**bca-1 (Beta carbonic anhydrase 1), Caenorhabditis elegans**

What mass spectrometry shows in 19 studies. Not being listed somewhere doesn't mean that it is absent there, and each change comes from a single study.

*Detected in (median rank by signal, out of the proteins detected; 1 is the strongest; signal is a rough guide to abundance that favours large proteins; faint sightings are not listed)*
* L4 larva  no. 1800 of 6000 (1 study)
* gravid adult  no. 1700 of 3400 (1 study)
* larva  no. 1700 of 3300 (1 study)
* whole animal  no. 2100 of 5000 (3 studies, 1600 to 2200)
* whole organism  no. 2200 of 4500 (5 studies, 1900 to 2900)
* whole body  no. 2300 of 5200 (6 studies, 1500 to 2800)
* dauer larva  no. 2100 of 3100 (1 study)
* young adult  no. 2800 of 5200 (2 studies, 2000 to 3600)

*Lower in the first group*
* insoluble protein aggregates from Caenorhabditis elegans | day 6 vs day 0, wild type | quantified only in wt D0 (n=3)
* whole Caenorhabditis elegans worms | ufd-3 mutant vs wild type | 1.5x (n=3)